## Macaca fascicularis Prosaposin (PSAP)

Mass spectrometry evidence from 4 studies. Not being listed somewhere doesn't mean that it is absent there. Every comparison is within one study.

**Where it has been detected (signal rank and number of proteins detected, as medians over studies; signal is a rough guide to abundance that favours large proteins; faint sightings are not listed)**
  cerebrospinal fluid | #97 of 640 (1 study)
  liver | #450 of 4300 (1 study)
  cerebral cortex | #530 of 5300 (1 study)
  spinal cord | #660 of 5200 (1 study)

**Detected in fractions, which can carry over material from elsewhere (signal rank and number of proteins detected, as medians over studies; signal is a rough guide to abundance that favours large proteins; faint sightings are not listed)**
  cerebral cortex, synaptosomes | #39 of 7900 (1 study)